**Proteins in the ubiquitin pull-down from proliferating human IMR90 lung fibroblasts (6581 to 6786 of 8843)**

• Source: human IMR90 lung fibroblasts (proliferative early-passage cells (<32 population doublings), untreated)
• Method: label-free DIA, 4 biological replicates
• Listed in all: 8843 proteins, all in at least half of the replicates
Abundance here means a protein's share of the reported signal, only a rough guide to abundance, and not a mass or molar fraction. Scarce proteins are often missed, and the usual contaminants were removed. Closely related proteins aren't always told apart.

6581. CDAN1-interacting nuclease 1 (CDIN1) [3.8 ppm]
6582. Mitotic checkpoint serine/threonine-protein kinase BUB1 (BUB1) [3.8 ppm]
6583. Guanine nucleotide exchange factor C9orf72 (C9orf72) [3.8 ppm]
6584. Cold shock domain-containing protein C2 (CSDC2) [3.8 ppm]
6585. E3 SUMO-protein ligase PIAS1 (PIAS1) [3.8 ppm]
6586. F-box/LRR-repeat protein 3 (FBXL3) [3.8 ppm]
6587. Mitochondrial fission regulator 1 (MTFR1) [3.8 ppm]
6588. UDP-N-acetylglucosamine transferase subunit ALG13 (ALG13) [3.8 ppm]
6589. Atypical kinase COQ8B, mitochondrial (COQ8B) [3.8 ppm]
6590. NFATC2-interacting protein (NFATC2IP) [3.8 ppm]
6591. Serum response factor (SRF) [3.8 ppm]
6592. RWD domain-containing protein 2B (RWDD2B) [3.8 ppm]
6593. Calsyntenin-1 (CLSTN1) [3.8 ppm]
6594. Selenoprotein K (SELENOK) [3.8 ppm]
6595. E3 ubiquitin-protein ligase RNF13 (RNF13) [3.8 ppm]
6596. Transmembrane protein 160 (TMEM160) [3.8 ppm]
6597. Gamma-aminobutyric acid receptor-associated protein-like 1 (GABARAPL1) [3.8 ppm]
6598. Fanconi anemia group J protein (BRIP1) [3.8 ppm]
6599. Probable RNA polymerase II nuclear localization protein SLC7A6OS (SLC7A6OS) [3.8 ppm]
6600. DNA-directed RNA polymerase III subunit RPC9 (CRCP) [3.8 ppm]
6601. Ribosomal protein S6 kinase delta-1 (RPS6KC1) [3.8 ppm]
6602. Palmitoyltransferase ZDHHC2 (ZDHHC2) [3.8 ppm]
6603. JmjC domain-containing protein 8 (JMJD8) [3.8 ppm]
6604. Transcription factor IIIB 50 kDa subunit (BRF2) [3.8 ppm]
6605. Brain and acute leukemia cytoplasmic protein (BAALC) [3.7 ppm, found in 3 of 4]
6606. Cyclin-dependent kinase 8 (CDK8) [3.7 ppm]
6607. Zinc finger CCHC-type and RNA-binding motif-containing protein 1 (ZCRB1) [3.7 ppm]
6608. Sorting nexin-14 (SNX14) [3.7 ppm]
6609. Transcription initiation factor TFIID subunit 5 (TAF5) [3.7 ppm]
6610. Protein phosphatase 1 regulatory subunit 3D (PPP1R3D) [3.7 ppm]
6611. DNA repair protein RAD51 homolog 4 (RAD51D) [3.7 ppm]
6612. Phosphatidylinositol 4,5-bisphosphate 3-kinase catalytic subunit beta isoform (PIK3CB) [3.7 ppm]
6613. AMMECR1-like protein (AMMECR1L) [3.7 ppm]
6614. SH2 domain-containing adapter protein B (SHB) [3.7 ppm]
6615. Palmitoyltransferase ZDHHC7 (ZDHHC7) [3.7 ppm]
6616. Centrosomal protein of 76 kDa (CEP76) [3.7 ppm]
6617. Grancalcin (GCA) [3.7 ppm]
6618. Solute carrier family 22 member 17 (SLC22A17) [3.7 ppm]
6619. PAX-interacting protein 1 (PAXIP1) [3.7 ppm]
6620. PIN2/TERF1-interacting telomerase inhibitor 1 (PINX1) [3.7 ppm]
6621. Sex comb on midleg-like protein 2 (SCML2) [3.7 ppm]
6622. DNA-binding protein REPIN1 (REPIN1) [3.7 ppm]
6623. Katanin p80 WD40 repeat-containing subunit B1 (KATNB1) [3.7 ppm]
6624. Neurobeachin (NBEA) [3.7 ppm]
6625. Serine/threonine-protein kinase ULK1 (ULK1) [3.7 ppm]
6626. NADH dehydrogenase [ubiquinone] 1 subunit C1, mitochondrial (NDUFC1) [3.7 ppm]
6627. Transmembrane protein 222 (TMEM222) [3.7 ppm]
6628. S-adenosylmethionine decarboxylase proenzyme (AMD1) [3.7 ppm]
6629. Thialysine N-epsilon-acetyltransferase (SAT2) [3.6 ppm]
6630. Testis-expressed protein 30 (TEX30) [3.6 ppm]
6631. Leukemia inhibitory factor (LIF) [3.6 ppm]
6632. Magnesium transporter NIPA1 (NIPA1) [3.6 ppm]
6633. ADP-ribose glycohydrolase MACROD1 (MACROD1) [3.6 ppm]
6634. Sickle tail protein homolog (KIAA1217) [3.6 ppm]
6635. Vacuolar fusion protein MON1 homolog B (MON1B) [3.6 ppm]
6636. Inositol-tetrakisphosphate 1-kinase (ITPK1) [3.6 ppm]
6637. Rab11 family-interacting protein 2 (RAB11FIP2) [3.6 ppm]
6638. Transcription regulator protein BACH1 (BACH1) [3.6 ppm]
6639. RWD domain-containing protein 3 (RWDD3) [3.6 ppm]
6640. Arginine/serine-rich protein PNISR (PNISR) [3.6 ppm]
6641. Erythrocyte membrane protein band 4.1 like 1 (EPB41L1) [3.6 ppm]
6642. RNA-binding protein MEX3D (MEX3D) [3.6 ppm]
6643. Centromere protein U (CENPU) [3.6 ppm]
6644. PAX3- and PAX7-binding protein 1 (PAXBP1) [3.6 ppm]
6645. Thioredoxin-like protein 4B (TXNL4B) [3.6 ppm]
6646. Cell division cycle-associated protein 2 (CDCA2) [3.6 ppm]
6647. Biogenesis of lysosome-related organelles complex 1 subunit 6 (BLOC1S6) [3.6 ppm]
6648. Cyclin-G1 (CCNG1) [3.6 ppm]
6649. Insulin-like growth factor-binding protein 4 (IGFBP4) [3.6 ppm]
6650. Leucine-rich repeat-containing protein 20 (LRRC20) [3.6 ppm]
6651. Phospholipid-transporting ATPase ABCA1 (ABCA1) [3.6 ppm]
6652. Ubiquitin carboxyl-terminal hydrolase 40 (USP40) [3.6 ppm]
6653. Poly(rC)-binding protein 4 (PCBP4) [3.6 ppm]
6654. UPF0235 protein C15orf40 (C15orf40) [3.5 ppm]
6655. Ephrin-B1 (EFNB1) [3.5 ppm]
6656. Lipase maturation factor 1 (LMF1) [3.5 ppm]
6657. Rho guanine nucleotide exchange factor 11 (ARHGEF11) [3.5 ppm]
6658. Coiled-coil domain-containing protein 97 (CCDC97) [3.5 ppm]
6659. Transcription initiation factor TFIID subunit 10 (TAF10) [3.5 ppm]
6660. Amyloid protein-binding protein 2 (APPBP2) [3.5 ppm]
6661. Phospholipid transfer protein C2CD2L (C2CD2L) [3.5 ppm]
6662. Ras-related protein Rab-28 (RAB28) [3.5 ppm]
6663. Splicing regulator SDE2 (SDE2) [3.5 ppm]
6664. Centrosomal protein of 85 kDa (CEP85) [3.5 ppm]
6665. Calcineurin-binding protein cabin-1 (CABIN1) [3.5 ppm]
6666. FERM, ARHGEF and pleckstrin domain-containing protein 2 (FARP2) [3.5 ppm]
6667. Amyloid beta precursor protein binding family B member 2 (APBB2) [3.5 ppm]
6668. CAAX prenyl protease 2 (RCE1) [3.5 ppm]
6669. SHC-transforming protein 3 (SHC3) [3.5 ppm]
6670. MAP kinase-activating death domain protein (MADD) [3.5 ppm]
6671. Disheveled-associated activator of morphogenesis 1 (DAAM1) [3.5 ppm]
6672. Ankyrin repeat domain-containing protein 13D (ANKRD13D) [3.5 ppm]
6673. NADH dehydrogenase (ubiquinone) complex I, assembly factor 6 (NDUFAF6) [3.5 ppm]
6674. Protein Wnt-5b (WNT5B) [3.5 ppm]
6675. Serine/threonine/tyrosine-interacting protein (STYX) [3.5 ppm]
6676. Unconventional myosin-XIX (MYO19) [3.5 ppm]
6677. Ankyrin repeat domain-containing protein 39 (ANKRD39) [3.5 ppm]
6678. Sister chromatid cohesion protein DCC1 (DSCC1) [3.5 ppm]
6679. Polyamine-modulated factor 1 (PMF1) [3.5 ppm]
6680. Telomerase Cajal body protein 1 (WRAP53) [3.5 ppm]
6681. A disintegrin and metalloproteinase with thrombospondin motifs 12 (ADAMTS12) [3.5 ppm]
6682. Zinc finger E-box-binding homeobox 1 (ZEB1) [3.5 ppm]
6683. RNA guanine-N7 methyltransferase activating subunit (RAMAC) [3.5 ppm]
6684. Proline-rich protein 3 (PRR3) [3.5 ppm]
6685. Chromodomain Y-like protein (CDYL) [3.5 ppm]
6686. KH homology domain-containing protein 4 (KHDC4) [3.4 ppm]
6687. Gamma-synuclein (SNCG) [3.4 ppm]
6688. ATP-dependent DNA helicase DDX11 (DDX11) [3.4 ppm]
6689. Transcription initiation factor TFIID subunit 12 (TAF12) [3.4 ppm]
6690. Torsin-3A (TOR3A) [3.4 ppm]
6691. Lysine-specific histone demethylase 2 (KDM1B) [3.4 ppm]
6692. Nuclear factor of activated T-cells, cytoplasmic 3 (NFATC3) [3.4 ppm]
6693. Serine/threonine-protein kinase 38-like (STK38L) [3.4 ppm]
6694. Synergin gamma (SYNRG) [3.4 ppm]
6695. Acyl-coenzyme A thioesterase 11 (ACOT11) [3.4 ppm]
6696. BolA-like protein 3 (BOLA3) [3.4 ppm]
6697. Retrotransposon Gag-like protein 8A (RTL8A) [3.4 ppm]
6698. Zinc finger E-box-binding homeobox 2 (ZEB2) [3.4 ppm]
6699. 2-amino-3-ketobutyrate coenzyme A ligase, mitochondrial (GCAT) [3.4 ppm]
6700. Fanconi anemia group G protein (FANCG) [3.4 ppm]
6701. Centromere protein M (CENPM) [3.4 ppm]
6702. ER membrane protein complex subunit 9 (EMC9) [3.4 ppm]
6703. Mitogen-activated protein kinase kinase kinase 5 (MAP3K5) [3.4 ppm]
6704. Thymidine phosphorylase (TYMP) [3.4 ppm]
6705. Cytochrome c oxidase copper chaperone (COX17) [3.4 ppm]
6706. Microphthalmia-associated transcription factor (MITF) [3.4 ppm, found in 3 of 4]
6707. TIR domain-containing adapter molecule 1 (TICAM1) [3.4 ppm]
6708. Vascular endothelial growth factor C (VEGFC) [3.4 ppm]
6709. ERBB receptor feedback inhibitor 1 (ERRFI1) [3.3 ppm]
6710. 3-hydroxy-3-methylglutaryl-coenzyme A reductase (HMGCR) [3.3 ppm]
6711. Long-chain fatty acid transport protein 3 (SLC27A3) [3.3 ppm]
6712. Low-density lipoprotein receptor-related protein 11 (LRP11) [3.3 ppm]
6713. Phenylalanine--tRNA ligase, mitochondrial (FARS2) [3.3 ppm]
6714. SAYSvFN domain-containing protein 1 (SAYSD1) [3.3 ppm]
6715. Diacylglycerol kinase iota (DGKI) [3.3 ppm]
6716. Abscission/NoCut checkpoint regulator (ZFYVE19) [3.3 ppm]
6717. Ras and Rab interactor 3 (RIN3) [3.3 ppm]
6718. PMS1 protein homolog 1 (PMS1) [3.3 ppm]
6719. Ribonuclease P/MRP protein subunit POP5 (POP5) [3.3 ppm]
6720. Spermatogenesis-associated protein 33 (SPATA33) [3.3 ppm]
6721. DNA topoisomerase 3-beta-1 (TOP3B) [3.3 ppm]
6722. TATA box-binding protein-associated factor RNA polymerase I subunit B (TAF1B) [3.3 ppm]
6723. Leucine-rich repeat-containing protein 1 (LRRC1) [3.3 ppm]
6724. Lysine-specific demethylase RSBN1L (RSBN1L) [3.3 ppm]
6725. Cullin-7 (CUL7) [3.3 ppm]
6726. Dipeptidyl peptidase 8 (DPP8) [3.3 ppm]
6727. Protein fem-1 homolog C (FEM1C) [3.3 ppm]
6728. Gem-associated protein 6 (GEMIN6) [3.3 ppm]
6729. Leucine-rich repeat-containing protein 14 (LRRC14) [3.3 ppm]
6730. Choline/ethanolamine kinase (CHKB) [3.3 ppm]
6731. Tumor necrosis factor receptor superfamily member 3 (LTBR) [3.3 ppm]
6732. Exostosin-like 3 (EXTL3) [3.3 ppm]
6733. PH and SEC7 domain-containing protein 3 (PSD3) [3.3 ppm]
6734. F-box only protein 28 (FBXO28) [3.3 ppm]
6735. Bromodomain-containing protein 3 (BRD3) [3.3 ppm]
6736. ADP-ribosylation factor-like protein 10 (ARL10) [3.3 ppm]
6737. Cysteine-rich secretory protein LCCL domain-containing 2 (CRISPLD2) [3.3 ppm]
6738. Protein MGARP (MGARP) [3.3 ppm]
6739. Transmembrane protein 51 (TMEM51) [3.3 ppm]
6740. Thyroid transcription factor 1-associated protein 26 (CCDC59) [3.3 ppm]
6741. Adenomatous polyposis coli protein (APC) [3.3 ppm]
6742. Programmed cell death protein 2 (PDCD2) [3.3 ppm]
6743. GPN-loop GTPase 2 (GPN2) [3.3 ppm]
6744. Solute carrier family 25 member 33 (SLC25A33) [3.3 ppm]
6745. Nuclear factor related to kappa-B-binding protein (NFRKB) [3.3 ppm]
6746. ORC ubiquitin ligase 1 (OBI1) [3.3 ppm]
6747. Cip1-interacting zinc finger protein (CIZ1) [3.3 ppm]
6748. Ran-binding protein 10 (RANBP10) [3.3 ppm]
6749. GTP-binding protein Rit1 (RIT1) [3.2 ppm]
6750. F-box only protein 4 (FBXO4) [3.2 ppm]
6751. Semaphorin-4C (SEMA4C) [3.2 ppm]
6752. Outer kinetochore KNL1 complex subunit KNL1 (KNL1) [3.2 ppm]
6753. Mitochondrial import inner membrane translocase subunit Tim8 B (TIMM8B) [3.2 ppm]
6754. Interferon-induced protein with tetratricopeptide repeats 3 (IFIT3) [3.2 ppm]
6755. Zinc transporter ZIP11 (SLC39A11) [3.2 ppm]
6756. Phospholipase DDHD1 (DDHD1) [3.2 ppm]
6757. Pre-B-cell leukemia transcription factor 2 (PBX2) [3.2 ppm]
6758. Coiled-coil domain-containing protein 167 (CCDC167) [3.2 ppm]
6759. rRNA methyltransferase 1, mitochondrial (MRM1) [3.2 ppm]
6760. Serine/threonine-protein kinase tousled-like 1 (TLK1) [3.2 ppm]
6761. Intermembrane lipid transfer protein VPS13D (VPS13D) [3.2 ppm]
6762. Oligophrenin-1 (OPHN1) [3.2 ppm]
6763. Mitogen-activated protein kinase kinase kinase 6 (MAP3K6) [3.2 ppm]
6764. Mitochondrial glutathione transporter SLC25A40 (SLC25A40) [3.2 ppm]
6765. Sin3 histone deacetylase corepressor complex component SDS3 (SUDS3) [3.2 ppm]
6766. WD repeat-containing protein 54 (WDR54) [3.2 ppm]
6767. Plexin-B1 (PLXNB1) [3.2 ppm]
6768. RNA exonuclease 1 homolog (REXO1) [3.2 ppm]
6769. E3 SUMO-protein ligase ZNF451 (ZNF451) [3.2 ppm]
6770. Transmembrane protein 98 (TMEM98) [3.2 ppm]
6771. Pre-mRNA-splicing factor CWC25 homolog (CWC25) [3.2 ppm]
6772. Glucose-induced degradation protein 4 homolog (GID4) [3.2 ppm]
6773. GRAM domain-containing protein 4 (GRAMD4) [3.2 ppm]
6774. Dual serine/threonine and tyrosine protein kinase (DSTYK) [3.2 ppm]
6775. Zinc finger protein 800 (ZNF800) [3.2 ppm]
6776. Beta-1-syntrophin (SNTB1) [3.2 ppm]
6777. Rab proteins geranylgeranyltransferase component A 2 (CHML) [3.2 ppm]
6778. Plastin-1 (PLS1) [3.2 ppm]
6779. F-box/LRR-repeat protein 8 (FBXL8) [3.1 ppm]
6780. ADP-ribosylation factor-like protein 15 (ARL15) [3.1 ppm]
6781. FLYWCH-type zinc finger-containing protein 1 (FLYWCH1) [3.1 ppm]
6782. CLK4-associating serine/arginine rich protein (CLASRP) [3.1 ppm]
6783. Protein YIPF2 (YIPF2) [3.1 ppm]
6784. Transcriptional enhancer factor TEF-4 (TEAD2) [3.1 ppm]
6785. Semaphorin-3A (SEMA3A) [3.1 ppm]
6786. UPF0690 protein C1orf52 (C1orf52) [3.1 ppm]